== Bos taurus agp – Alpha-1-acid glycoprotein [Q5GN72] ==

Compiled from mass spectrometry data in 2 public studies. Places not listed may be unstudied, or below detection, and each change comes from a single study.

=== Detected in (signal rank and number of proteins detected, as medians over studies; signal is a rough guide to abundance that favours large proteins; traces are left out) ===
* blood plasma  #29 of 260 (1 study)
* sour cream (microbial community with Bos taurus)  #70 of 400 (1 study)
* yogurt (microbial community with Bos taurus)  #200 of 580 (1 study)
* cottage cheese (microbial community with Bos taurus)  #270 of 700 (1 study)